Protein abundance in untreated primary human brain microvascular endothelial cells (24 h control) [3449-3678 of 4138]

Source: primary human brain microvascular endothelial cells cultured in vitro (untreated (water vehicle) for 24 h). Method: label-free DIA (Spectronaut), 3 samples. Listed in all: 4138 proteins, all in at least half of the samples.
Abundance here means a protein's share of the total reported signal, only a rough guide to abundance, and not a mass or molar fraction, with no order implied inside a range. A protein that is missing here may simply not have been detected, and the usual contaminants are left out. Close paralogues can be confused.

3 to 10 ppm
gene,protein_name
AATF,Protein AATF
ABCB11,Bile salt export pump
ABHD11,sn-1-specific diacylglycerol lipase ABHD11
ABRACL,Costars family protein ABRACL
ACBD6,Acyl-CoA-binding domain-containing protein 6
ADNP,Activity-dependent neuroprotector homeobox protein
AFG2A,ATPase family gene 2 protein homolog A
AK4,"Adenylate kinase 4, mitochondrial"
AKAP8,A-kinase anchor protein 8
AKAP9,A-kinase anchor protein 9
ALG5,Dolichyl-phosphate beta-glucosyltransferase
ANK2,Ankyrin-2
APAF1,Apoptotic protease-activating factor 1
ARAF,Serine/threonine-protein kinase A-Raf
ARHGAP31,Rho GTPase-activating protein 31
ARL6IP1,ADP-ribosylation factor-like protein 6-interacting protein 1
ARL6IP4,ADP-ribosylation factor-like protein 6-interacting protein 4
ARSA,Arylsulfatase A
ATP1A2,Sodium/potassium-transporting ATPase subunit alpha-2
B2M,Beta-2-microglobulin
BAK1,Bcl-2 homologous antagonist/killer
BCKDHA,"2-oxoisovalerate dehydrogenase subunit alpha, mitochondrial"
C12orf57,Protein C10
CAMSAP2,Calmodulin-regulated spectrin-associated protein 2
CAPN7,Calpain-7
CARD19,Caspase recruitment domain-containing protein 19
CARMIL1,F-actin-uncapping protein LRRC16A
CASP1/CARD16,Caspase-1
CCDC43,Coiled-coil domain-containing protein 43
CCDC86,Coiled-coil domain-containing protein 86
CCDC92,Coiled-coil domain-containing protein 92
CCNK,Cyclin-K
CDC42EP2,Cdc42 effector protein 2
CDKAL1,Threonylcarbamoyladenosine tRNA methylthiotransferase
CDKN2AIP,CDKN2A-interacting protein
CENPT,Centromere protein T
CHUK,Inhibitor of nuclear factor kappa-B kinase subunit alpha
CLASP1,CLIP-associating protein 1
CLDN11,Claudin-11
CMTR1,Cap-specific mRNA (nucleoside-2'-O-)-methyltransferase 1
COA7,Cytochrome c oxidase assembly factor 7
COG8,Conserved oligomeric Golgi complex subunit 8
CPT2,"Carnitine O-palmitoyltransferase 2, mitochondrial"
CRYL1,Lambda-crystallin homolog
CWC27,Spliceosome-associated protein CWC27 homolog
DBR1,Lariat debranching enzyme
DCAF7,DDB1- and CUL4-associated factor 7
DCP1A,mRNA-decapping enzyme 1A
DDX24,ATP-dependent RNA helicase DDX24
DMAP1,DNA methyltransferase 1-associated protein 1
DNAJB12,DnaJ homolog subfamily B member 12
DNAJB2,DnaJ homolog subfamily B member 2
DNM1,Dynamin-1
DPH5,Diphthine methyl ester synthase
DSP,Desmoplakin
ECD,Protein ecdysoneless homolog
EFNB1,Ephrin-B1
EIF2AK4,eIF-2-alpha kinase GCN2
EPM2AIP1,EPM2A-interacting protein 1
ERAL1,"GTPase Era, mitochondrial"
ERGIC2,Endoplasmic reticulum-Golgi intermediate compartment protein 2
FAM118B,Protein FAM118B
FBN2,Fibrillin-2
FKBP7,Peptidyl-prolyl cis-trans isomerase FKBP7
FN3KRP,Ketosamine-3-kinase
FNBP1L,Formin-binding protein 1-like
FUT11,GDP-fucose protein O-fucosyltransferase 4
GALM,Galactose mutarotase
GALNT6,Polypeptide N-acetylgalactosaminyltransferase 6
GATC,"Glutamyl-tRNA(Gln) amidotransferase subunit C, mitochondrial"
GCA,Grancalcin
GET1,Guided entry of tail-anchored proteins factor 1
GINS4,DNA replication complex GINS protein SLD5
GLA,Alpha-galactosidase A
GLTP,Glycolipid transfer protein
GNE,Bifunctional UDP-N-acetylglucosamine 2-epimerase/N-acetylmannosamine kinase
GOLPH3L,Golgi phosphoprotein 3-like
GOLT1B,Vesicle transport protein GOT1B
GPC1,Glypican-1
GPD1L,Glycerol-3-phosphate dehydrogenase 1-like protein
GXYLT1,Glucoside xylosyltransferase 1
HDHD2,Haloacid dehalogenase-like hydrolase domain-containing protein 2
HEATR5B,HEAT repeat-containing protein 5B
HECA,Headcase protein homolog
HERC4,Probable E3 ubiquitin-protein ligase HERC4
HLA-E,"HLA class I histocompatibility antigen, alpha chain E"
HPF1,Histone PARylation factor 1
HSPA13,Heat shock 70 kDa protein 13
IGFBP2,Insulin-like growth factor-binding protein 2
INTS1,Integrator complex subunit 1
INTS2,Integrator complex subunit 2
INTS7,Integrator complex subunit 7
JMJD6,Bifunctional arginine demethylase and lysyl-hydroxylase JMJD6
LEMD3,Inner nuclear membrane protein Man1
LGALS8,Galectin-8
LGMN,Legumain
LIMD1,LIM domain-containing protein 1
LPIN1,Phosphatidate phosphatase LPIN1
LRRC20,Leucine-rich repeat-containing protein 20
LRSAM1,E3 ubiquitin-protein ligase LRSAM1
LTV1,Protein LTV1 homolog
LYAR,Cell growth-regulating nucleolar protein
LYRM4,LYR motif-containing protein 4
MAP2K3,Dual specificity mitogen-activated protein kinase kinase 3
MAP3K20,Mitogen-activated protein kinase kinase kinase 20
MARCHF5,E3 ubiquitin-protein ligase MARCHF5
MDP1,Magnesium-dependent phosphatase 1
MEAK7,MTOR-associated protein MEAK7
MEX3D,RNA-binding protein MEX3D
MFSD1,Lysosomal dipeptide transporter MFSD1
MMGT1,ER membrane protein complex subunit 5
MMP2,72 kDa type IV collagenase
MPDZ,Multiple PDZ domain protein
MRM3,"rRNA methyltransferase 3, mitochondrial"
MRPL32,Large ribosomal subunit protein bL32m
MRPL55,Large ribosomal subunit protein mL55
MRPS2,Small ribosomal subunit protein uS2m
MTPAP,"Poly(A) RNA polymerase, mitochondrial"
MVK,Mevalonate kinase
MYO18A,Unconventional myosin-XVIIIa
NCDN,Neurochondrin
NDUFAB1,"Acyl carrier protein, mitochondrial"
NDUFAF7,"Protein arginine methyltransferase NDUFAF7, mitochondrial"
NELFA,Negative elongation factor A
NFKBIB,NF-kappa-B inhibitor beta
NFYB,Nuclear transcription factor Y subunit beta
NFYC,Nuclear transcription factor Y subunit gamma
NOL7,U3 small nucleolar RNA-associated protein NOL7
NOTCH1,Neurogenic locus notch homolog protein 1
NR2C2AP,Nuclear receptor 2C2-associated protein
NT5C3B,7-methylguanosine phosphate-specific 5'-nucleotidase
NT5DC1,5'-nucleotidase domain-containing protein 1
NUDT14,Uridine diphosphate glucose pyrophosphatase NUDT14
OSBPL10,Oxysterol-binding protein-related protein 10
PARP14,Protein mono-ADP-ribosyltransferase PARP14
PCCA,"Propionyl-CoA carboxylase alpha chain, mitochondrial"
PCCB,"Propionyl-CoA carboxylase beta chain, mitochondrial"
PDP1,"[Pyruvate dehydrogenase [acetyl-transferring]]-phosphatase 1, mitochondrial"
PEAK1,Inactive tyrosine-protein kinase PEAK1
PHAX,Phosphorylated adapter RNA export protein
PIK3C3,Phosphatidylinositol 3-kinase catalytic subunit type 3
PLA2G4A,Cytosolic phospholipase A2
PLAU,Urokinase-type plasminogen activator
POLR1F,DNA-directed RNA polymerase I subunit RPA43
POLR2G,DNA-directed RNA polymerase II subunit RPB7
POM121,Nuclear envelope pore membrane protein POM 121
PPIL4,Peptidyl-prolyl cis-trans isomerase-like 4
PPM1A,Protein phosphatase 1A
PPP1R21,Protein phosphatase 1 regulatory subunit 21
PREX1,"Phosphatidylinositol 3,4,5-trisphosphate-dependent Rac exchanger 1 protein"
PRORP,Mitochondrial ribonuclease P catalytic subunit
PTP4A2,Protein tyrosine phosphatase type IVA 2
PTPN9,Tyrosine-protein phosphatase non-receptor type 9
RALGAPA2,Ral GTPase-activating protein subunit alpha-2
RALGAPB,Ral GTPase-activating protein subunit beta
RANBP9,Ran-binding protein 9
RFC1,Replication factor C subunit 1
RGS10,Regulator of G-protein signaling 10
RIOX1,Ribosomal oxygenase 1
RNF114,E3 ubiquitin-protein ligase RNF114
RNF14,E3 ubiquitin-protein ligase RNF14
RPTOR,Regulatory-associated protein of mTOR
RRS1,Ribosome biogenesis regulatory protein homolog
RSF1,Remodeling and spacing factor 1
RTN3,Reticulon-3
RWDD4,RWD domain-containing protein 4
SCAF8,SR-related and CTD-associated factor 8
SCPEP1,Retinoid-inducible serine carboxypeptidase
SDF2,Stromal cell-derived factor 2
SETD7,Histone-lysine N-methyltransferase SETD7
SGSH,N-sulphoglucosamine sulphohydrolase
SH3BP5,SH3 domain-binding protein 5
SHTN1,Shootin-1
SIAE,Sialate O-acetylesterase
SLC17A5,Sialin
SLC4A7,Sodium bicarbonate cotransporter 3
SLIT1,Slit homolog 1 protein
SLTM,SAFB-like transcription modulator
SMG8,Nonsense-mediated mRNA decay factor SMG8
SPAST,Spastin
SPG21,Maspardin
SPRYD7,SPRY domain-containing protein 7
SRA1,Steroid receptor RNA activator 1
SRR,Serine racemase
SSNA1,Microtubule nucleation factor SSNA1
SSU72,RNA polymerase II subunit A C-terminal domain phosphatase SSU72
STAM,Signal transducing adapter molecule 1
STAT5B,Signal transducer and activator of transcription 5B
STAU2,Double-stranded RNA-binding protein Staufen homolog 2
STX18,Syntaxin-18
SYNE3,Nesprin-3
TACC2,Transforming acidic coiled-coil-containing protein 2
TAF9,Transcription initiation factor TFIID subunit 9
TAOK3,Serine/threonine-protein kinase TAO3
TBC1D22A,TBC1 domain family member 22A
TBRG4,FAST kinase domain-containing protein 4
TCF25,Ribosome quality control complex subunit TCF25
TGFBRAP1,Transforming growth factor-beta receptor-associated protein 1
TLCD3A,TLC domain-containing protein 3A
TLE4,Transducin-like enhancer protein 4
TLK2,Serine/threonine-protein kinase tousled-like 2
TMEM120A,Transmembrane protein 120A
TMEM97,Sigma intracellular receptor 2
TMX2,Thioredoxin-related transmembrane protein 2
TPMT,Thiopurine S-methyltransferase
TRAFD1,TRAF-type zinc finger domain-containing protein 1
TRIM3,Tripartite motif-containing protein 3
TSC22D1,TSC22 domain family protein 1
TSEN15,tRNA-splicing endonuclease subunit Sen15
TSEN34,tRNA-splicing endonuclease subunit Sen34
TXNRD2,"Thioredoxin reductase 2, mitochondrial"
UBA5,Ubiquitin-like modifier-activating enzyme 5
UBAP1,Ubiquitin-associated protein 1
UBE2G2,Ubiquitin-conjugating enzyme E2 G2
UBE4A,Ubiquitin conjugation factor E4 A
UBFD1,Ubiquitin domain-containing protein UBFD1
UBTD1,Ubiquitin domain-containing protein 1
URB2,Unhealthy ribosome biogenesis protein 2 homolog
USP19,Ubiquitin carboxyl-terminal hydrolase 19
VPS39,Vam6/Vps39-like protein
VWA5A,von Willebrand factor A domain-containing protein 5A
WASHC3,WASH complex subunit 3
WDR4,tRNA (guanine-N(7)-)-methyltransferase non-catalytic subunit WDR4
WDR75,WD repeat-containing protein 75
ZC3H11A,Zinc finger CCCH domain-containing protein 11A
ZDHHC5,Palmitoyltransferase ZDHHC5
ZFPL1,Zinc finger protein-like 1
ZFYVE16,Zinc finger FYVE domain-containing protein 16
ZMIZ2,Zinc finger MIZ domain-containing protein 2
ZZEF1,Zinc finger ZZ-type and EF-hand domain-containing protein 1